superoxide dismutase (MGAL_10B067307) in Mytilus galloprovincialis

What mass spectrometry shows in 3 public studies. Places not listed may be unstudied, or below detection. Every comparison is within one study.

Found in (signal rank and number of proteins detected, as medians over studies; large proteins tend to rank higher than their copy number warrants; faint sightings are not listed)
  gill | rank 580 of 3600 (1 study)
  hemocytes | rank 370 of 1100 (1 study)
  oocytes | rank 650 of 2700 (1 study)